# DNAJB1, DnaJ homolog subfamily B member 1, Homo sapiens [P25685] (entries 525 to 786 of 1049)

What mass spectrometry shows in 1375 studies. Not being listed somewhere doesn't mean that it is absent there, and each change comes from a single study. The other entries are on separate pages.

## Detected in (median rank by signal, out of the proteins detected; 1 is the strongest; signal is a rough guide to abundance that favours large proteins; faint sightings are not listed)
* 293T cells	#1500 of 5400 (2 studies, 1200 to 1700)
* Ewing sarcoma cells	#1700 of 7300 (1 study)
* TT cells	#1800 of 8100 (1 study)
* oral squamous cell carcinoma tissue	#820 of 1700 (1 study)
* adrenal gland	#1600 of 6300 (3 studies, 850 to 1800)
* lymphoblastoid cells	#1200 of 3600 (2 studies, 1100 to 1300)
* NCI-H2030 cells	#1500 of 5600 (2 studies, 1200 to 1800)
* proximal tubular epithelial cells	#1600 of 6400 (1 study)
* bone marrow plasma cells	#1400 of 4900 (2 studies, 1300 to 1500)
* iPSC-derived neurons	#1700 of 6800 (6 studies, 990 to 2100)
* SUP-T1 cells	#1000 of 2700 (2 studies, 940 to 1200)
* honeycomb cyst airway	#1200 of 3500 (1 study)
* H460 cells	#1400 of 4800 (2 studies, 1200 to 1600)
* Caco-2 cells	#1400 of 4900 (6 studies, 950 to 2100)
* SK-N-SH cells (Homo sapiens with Severe acute respiratory syndrome coronavirus 2)	#1400 of 4600 (1 study)
* ovarian tumor	#1700 of 7300 (3 studies, 1200 to 1800)
* BPH1 cells	#810 of 1600 (1 study)
* HPNE cells	#1400 of 4900 (1 study)
* AMO-1 cells	#1300 of 3900 (2 studies, 380 to 2200)
* stem cell-derived islets	#1400 of 4700 (1 study)
* medulloblastoma	#1800 of 7700 (2 studies, 1300 to 2300)
* SW48 cells	#1200 of 3400 (1 study)
* KARPAS-45 cells	#1200 of 3400 (1 study)
* C-33 A cells	#760 of 1400 (1 study)
* BLM cells	#1800 of 7700 (1 study)
* iPSC-derived endothelial cells	#1700 of 6700 (1 study)
* Huh7 cells (Homo sapiens with Severe acute respiratory syndrome coronavirus 2)	#1600 of 5900 (2 studies, 1100 to 2100)
* induced neurons	#1600 of 5900 (5 studies, 1400 to 1700)
* D283 Med cells	#2000 of 9600 (1 study)
* UPMM3 cells	#1200 of 3200 (1 study)
* myoblasts	#1200 of 3400 (1 study)
* HMEC-1 cells	#1200 of 3300 (1 study)
* blood serum	#760 of 1300 (1 study)
* ECRF24 cells	#1200 of 3300 (1 study)
* SUIT-2 cells	#1000 of 2300 (2 studies, 840 to 1200)
* breast	#1400 of 4200 (4 studies, 640 to 2300)
* synovial fibroblasts	#1600 of 6000 (1 study)
* PANC-1 and stellate cell co-culture	#990 of 2200 (1 study)
* myoblasts (Homo sapiens with Zika virus)	#1200 of 3300 (1 study)
* urothelial tumor cells	#1300 of 3700 (1 study)
* H1688 cells	#990 of 2200 (1 study)
* iPSC-derived macrophages	#1400 of 4500 (4 studies, 1100 to 1500)
* MDA-MB-415 cells	#1400 of 4000 (1 study)
* granulosa cells	#1300 of 4000 (4 studies, 1200 to 2100)
* JHOC-5 cells	#1800 of 6900 (2 studies, 1700 to 1900)
* low-grade serous ovarian cancer cells	#1200 of 3400 (1 study)
* SK-N-BE(2)-C cells	#1500 of 4700 (1 study)
* Caki-1 cells	#1100 of 2800 (2 studies, 1100 to 1200)
* cultured adipocytes	#1700 of 6000 (1 study)
* Capan-2 cells	#1100 of 2400 (3 studies, 890 to 1100)
* jejunal mucosa	#1700 of 6400 (1 study)
* CD4+ CAR-T cells	#1500 of 5100 (1 study)
* occipital cortex	#1300 of 3800 (1 study)
* SUIT-2.028 cells	#910 of 1700 (1 study)
* brain organoids (Homo sapiens with Oropouche virus)	#1600 of 5200 (1 study)
* RPTEC/TERT1 cells	#1300 of 3300 (2 studies, 1100 to 1400)
* JeKo-1 cells	#1600 of 5500 (1 study)
* MCF7-TR cells	#1200 of 3100 (1 study)
* thoracic aorta	#1800 of 6800 (1 study)
* H226 cells	#1200 of 3100 (1 study)
* 2102Ep cells	#1200 of 3200 (1 study)
* peripheral blood leukemia cells	#1600 of 5600 (3 studies, 1600 to 2200)
* BE(2)-C cells	#1600 of 5400 (2 studies, 1100 to 2200)
* trophectoderm stem cells	#1200 of 3000 (1 study)
* pancreatic stroma	#990 of 2000 (1 study)
* vertebra	#1700 of 5700 (1 study)
* giant cell tumor of bone cells	#1900 of 7000 (1 study)
* SU.86.86 cells	#2000 of 7900 (1 study)
* umbilical vein endothelial cells	#1700 of 5600 (4 studies, 870 to 3400)
* middle temporal gyrus	#1300 of 3200 (1 study)
* colorectal tumor	#1400 of 4000 (5 studies, 970 to 2100)
* KBM-7 cells	#1900 of 7500 (1 study)
* NIH:OVCAR-3 cells	#1600 of 4900 (1 study)
* pluripotent stem cell-derived neurons	#1400 of 4100 (1 study)
* C3A cells	#1300 of 3400 (1 study)
* SU-DIPGXIII cells	#1100 of 2600 (1 study)
* high-grade glioma	#1300 of 3500 (2 studies, 1100 to 1500)
* urinary bladder	#1200 of 3100 (2 studies, 900 to 1600)
* placental villi	#1300 of 3200 (1 study)
* adipocytes	#1400 of 3700 (2 studies, 960 to 1800)
* frontal lobe	#1200 of 3000 (1 study)
* sensorimotor cortex	#1300 of 3200 (1 study)
* RCC4 cells	#1800 of 6300 (1 study)
* outer annulus fibrosus	#880 of 1500 (1 study)
* cerebral cortex	#1700 of 5500 (4 studies, 950 to 2100)
* lung	#1600 of 4700 (7 studies, 860 to 1900)
* 786-O cells	#990 of 1900 (2 studies, 910 to 1100)
* Hs 766T cells	#1100 of 2400 (2 studies, 1000 to 1200)
* prostate	#1200 of 2500 (3 studies, 840 to 1200)
* liver sinusoidal endothelial cells	#1900 of 6800 (1 study)
* cardiac organoids	#1700 of 5200 (2 studies, 670 to 2700)
* H1975 cells	#1300 of 3000 (1 study)
* DKFZ-BT66 cells	#1800 of 5700 (1 study)
* SK-N-SH cells (Homo sapiens with West Nile virus)	#1300 of 3200 (1 study)
* skeletal muscle	#1600 of 4700 (3 studies, 1600 to 2600)
* activated CD4+ T cells	#1400 of 3400 (1 study)
* QH cells	#1400 of 3500 (1 study)
* dorsolateral prefrontal cortex	#1200 of 2800 (1 study)
* HFE cells	#950 of 1700 (1 study)
* A549 cells (Homo sapiens with Human adenovirus C serotype 5)	#1800 of 5600 (1 study)
* SCC-25 cells	#1300 of 3300 (1 study)
* brain endothelial cells	#2200 of 8500 (1 study)
* temporal lobe	#1400 of 3800 (1 study)
* dermal fibroblasts	#1800 of 5700 (9 studies, middle half 1700 to 2100)
* small airway	#1200 of 2600 (1 study)
* lung endothelial cells	#2200 of 8500 (1 study)
* UPMM2 cells	#1300 of 3000 (1 study)
* mature monocyte-derived dendritic cells (Homo sapiens with human herpesvirus 1)	#1500 of 3800 (1 study)
* duodenum	#870 of 1300 (2 studies, 740 to 1000)
* blood outgrowth endothelial cells	#2200 of 8300 (1 study)
* ileum	#1400 of 3500 (1 study)
* kidney organoids	#1500 of 3800 (2 studies, 1300 to 1700)
* HK-2 cells	#1600 of 4600 (2 studies, 1400 to 1900)
* C1R cells	#1100 of 2200 (1 study)
* monocyte-derived macrophages	#1800 of 5700 (7 studies, 1100 to 3200)
* osteosarcoma cells	#2000 of 7100 (1 study)
* aortic endothelial cells	#1900 of 6100 (2 studies, 1700 to 2100)
* ALL-SIL cells	#1400 of 3300 (1 study)
* Huh7 xenograft tumor (Homo sapiens with Mus musculus)	#1600 of 4400 (1 study)
* tonsil	#1700 of 5000 (1 study)
* kidney cortex	#1700 of 4600 (2 studies, 1600 to 1700)
* bone marrow leukemic blasts	#1100 of 2200 (1 study)
* BT12 cells	#1200 of 2400 (1 study)
* MDA-MB-435 cells	#1100 of 2000 (1 study)
* HFF-1 cells (Homo sapiens with Monkeypox virus)	#1300 of 3000 (1 study)
* neural stem cell spheroids	#1300 of 2600 (1 study)
* hippocampal graft (Homo sapiens with Mus musculus)	#2200 of 7600 (1 study)
* HSB-2 cells	#1400 of 3300 (1 study)
* teratoma	#1400 of 3400 (1 study)
* HLE-B3 cells	#1700 of 4600 (1 study)
* pancreatic β-like cell spheroids	#1200 of 2400 (1 study)
* ascending colon	#1200 of 2300 (1 study)
* amnion	#1100 of 2100 (1 study)
* liver endothelial cells	#2300 of 8400 (1 study)
* kidney endothelial cells	#2300 of 8500 (1 study)
* ACHN cells	#1500 of 3400 (1 study)
* mature monocyte-derived dendritic cells (Homo sapiens with human herpesvirus 2)	#1500 of 3800 (1 study)
* cardiac endothelial cells	#2300 of 8400 (1 study)
* bone marrow mesenchymal stem cells	#1900 of 5500 (2 studies, 1500 to 2200)
* lentoid bodies	#2300 of 8700 (1 study)
* aortic valve	#1600 of 3800 (1 study)
* medulloblastoma tumor	#2300 of 8300 (1 study)
* HFF-1 cells	#1700 of 4700 (4 studies, 1600 to 2000)
* amniotic fluid cells	#1300 of 2700 (1 study)
* liver	#1800 of 4700 (19 studies, middle half 1500 to 1900)
* glioblastoma tumor	#1400 of 3100 (1 study)
* subcutaneous adipose tissue	#1800 of 4800 (2 studies, 1400 to 2100)
* RMG-1 cells	#1300 of 2500 (1 study)
* skeletal muscle myotubes	#1500 of 3600 (1 study)
* myotubes	#1800 of 4800 (1 study)
* jejunal enterocytes	#2000 of 6200 (1 study)
* WPMY-1 cells	#1400 of 3100 (1 study)
* SK-N-SH cells (Homo sapiens with Japanese encephalitis virus)	#1500 of 3200 (1 study)
* mature monocyte-derived dendritic cells	#1600 of 3800 (1 study)
* differentiated neurons	#1500 of 3200 (1 study)
* neutrophils	#1700 of 4100 (2 studies, 1600 to 1700)
* CD34+ bone marrow cells	#1700 of 4100 (1 study)
* MUTZ-3 cells	#1700 of 4200 (1 study)
* lung tumor	#1800 of 4700 (5 studies, 1300 to 2400)
* HBLAK cells	#1300 of 2400 (1 study)
* mesangial cells	#2200 of 6800 (1 study)
* hepatocytes	#1700 of 4100 (7 studies, 1100 to 2200)
* chronic lymphocytic leukemia cells	#1600 of 3800 (3 studies, 1400 to 1700)
* acute myeloid leukemia cells	#1700 of 4300 (1 study)
* MKN cells	#1300 of 2200 (1 study)
* SK-N-SH cells	#1500 of 3300 (1 study)
* pancreas	#2000 of 5400 (4 studies, 1000 to 2400)
* gastric tumor tissue immune cells	#1100 of 1600 (1 study)
* LUHMES cells	#1900 of 4700 (2 studies, 1200 to 2500)
* dermal microvascular endothelial cells	#2200 of 6700 (2 studies, 1600 to 2800)
* coronary artery endothelial cells	#1700 of 3900 (2 studies, 1500 to 1900)
* metastatic tumor	#1200 of 2100 (1 study)
* Purkinje cells	#1600 of 3400 (1 study)
* Burkitt lymphoma tumor	#1900 of 4900 (1 study)
* podocytes	#1500 of 2900 (1 study)
* macrophages	#1600 of 3600 (2 studies, 1300 to 2000)
* skin fibroblasts	#1800 of 4300 (8 studies, middle half 1700 to 2000)
* monocytes	#1500 of 2900 (4 studies, 1200 to 1700)
* skull	#1800 of 4200 (2 studies, 1700 to 1800)
* AML blasts	#1900 of 5000 (1 study)
* monocyte-derived mature dendritic cells (Homo sapiens with Human alphaherpesvirus 1)	#1700 of 3900 (1 study)
* meibomian gland carcinoma cells	#1700 of 3800 (1 study)
* substantia nigra	#1900 of 4800 (3 studies, 1000 to 2100)
* colon mucosa	#1700 of 3700 (4 studies, 1300 to 1800)
* induced regulatory T cells	#1600 of 3500 (1 study)
* monocyte-derived mature dendritic cells (Homo sapiens with Human alphaherpesvirus 2)	#1700 of 3900 (1 study)
* hTERT-BJ-5ta fibroblasts	#1300 of 2300 (1 study)
* brown adipocytes	#1500 of 3100 (1 study)
* Huh7 cells (Homo sapiens with Dengue virus)	#1200 of 1800 (1 study)
* lung microvascular endothelial cells	#1900 of 4600 (1 study)
* KURAMOCHI cells	#2000 of 5100 (1 study)
* carotid atherosclerotic plaque	#1900 of 4400 (1 study)
* THP-1 cells (Homo sapiens with Mycobacterium marinum)	#1500 of 3100 (1 study)
* stem cell-derived cardiomyocyte aggregates	#1800 of 4000 (1 study)
* foreskin fibroblasts	#1500 of 3000 (3 studies, 1200 to 1600)
* N/TERT-1 keratinocytes	#2300 of 6900 (1 study)
* triple-negative breast cancer cells	#1300 of 2300 (1 study)
* cerebellum	#1700 of 3700 (5 studies, 1000 to 2400)
* monocyte-derived mature dendritic cells	#1800 of 3900 (1 study)
* kidney	#1700 of 3600 (6 studies, 1100 to 3700)
* blood neutrophils	#1800 of 4000 (7 studies, 1600 to 2500)
* thrombus	#1400 of 2300 (1 study)
* pelvis	#2100 of 5400 (1 study)
* thymus	#1600 of 3100 (1 study)
* intestine	#1500 of 2600 (1 study)
* spleen	#1600 of 3200 (1 study)
* epithelium overlying fibroblastic foci	#1400 of 2500 (1 study)
* dermal lymphatic endothelial cells	#2000 of 4600 (1 study)
* heart left ventricle	#2400 of 6800 (2 studies, 1600 to 3200)
* bone marrow mesenchymal progenitor cells	#1700 of 3500 (1 study)
* pheochromocytoma cells	#1700 of 3600 (1 study)
* trigeminal ganglion	#1400 of 2300 (1 study)
* KGN cells	#1800 of 4100 (3 studies, 1300 to 2100)
* cytotrophoblast progenitor cells	#1600 of 2900 (1 study)
* monocytes (Homo sapiens with Zika virus)	#1500 of 2800 (1 study)
* bone marrow mesenchymal stromal cells	#2000 of 4800 (2 studies, 1900 to 2200)
* sonicate fluid	#1500 of 2700 (1 study)
* olfactory bulb	#1500 of 2700 (1 study)
* ChiPS4 cells	#1800 of 3900 (1 study)
* placenta	#1500 of 2500 (1 study)
* anus	#1500 of 2600 (1 study)
* HepaRG cells	#1400 of 2400 (1 study)
* platelets	#1800 of 3500 (4 studies, 1200 to 2100)
* exocrine pancreas parenchyma	#1500 of 2500 (1 study)
* LN-18 cells	#1400 of 2300 (1 study)
* vertebra bone marrow	#2200 of 5400 (1 study)
* umbilical cord blood	#1400 of 2200 (1 study)
* HUVEC-CS cells	#2300 of 5900 (1 study)
* hepatic stellate cells	#2400 of 6400 (1 study)
* dental pulp stem cells	#2000 of 4400 (1 study)
* cortical neurons	#1400 of 2200 (1 study)
* pelvis bone marrow	#2300 of 5500 (1 study)
* ventricular zone	#1600 of 2600 (1 study)
* osteoblasts	#2600 of 7100 (1 study)
* WI-38 cells	#1600 of 2500 (1 study)
* blood platelets	#1900 of 3700 (2 studies, 1400 to 2400)
* IMR-32 cells	#1800 of 3200 (1 study)
* parietal cortex	#1900 of 3700 (1 study)
* adrenal medulla	#1500 of 2400 (1 study)
* iris	#1700 of 2800 (1 study)
* mitral valve	#1700 of 3000 (1 study)
* internal thoracic artery endothelial cells	#1800 of 3000 (1 study)
* heart	#2100 of 4300 (2 studies, 1900 to 2400)
* olfactory neuroepithelial cells	#1800 of 2900 (1 study)
* brainstem	#2100 of 4000 (1 study)
* adipose-derived stem cells	#1800 of 3100 (1 study)
* hepatocyte-like cells	#1900 of 3300 (1 study)
* pleura	#2400 of 5500 (1 study)
* hepatic progenitor cells	#1900 of 3400 (1 study)
* hepatocyte spheroids	#1900 of 3200 (3 studies, 1800 to 2000)
* exocrine pancreas	#2600 of 5800 (2 studies, 2200 to 2900)
* bone marrow stromal stem cells	#2000 of 3700 (1 study)
* Tig120 fibroblasts	#2000 of 3500 (1 study)
* cardiac fibroblasts	#2100 of 3900 (1 study)
* meninges	#1800 of 2800 (2 studies, 1700 to 1900)
* SGBS preadipocytes	#1700 of 2600 (1 study)
* medulla oblongata	#1900 of 2900 (1 study)
* peripheral blood AML blasts	#2600 of 5500 (1 study)
* soleus muscle	#2400 of 4700 (2 studies, 2100 to 2700)
* RH36 cells	#2300 of 4300 (1 study)
* peripheral blood leukocytes	#2200 of 4100 (1 study)
* coronary artery smooth muscle cells	#2100 of 3600 (2 studies, 1900 to 2300)